LOC123182954 ATP synthase subunit beta in Triticum aestivum

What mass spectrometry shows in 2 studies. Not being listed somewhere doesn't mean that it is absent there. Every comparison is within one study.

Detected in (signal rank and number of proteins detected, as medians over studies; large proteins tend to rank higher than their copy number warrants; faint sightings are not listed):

leaf — #220 of 4100 (1 study)
wheat flour — #280 of 1900 (1 study)
sourdough bread (microbial community with Triticum aestivum) — #300 of 1800 (1 study)
sourdough (microbial community with Triticum aestivum) — #450 of 2500 (1 study)
yeast bread (Triticum aestivum with Saccharomyces cerevisiae) — #740 of 1400 (1 study)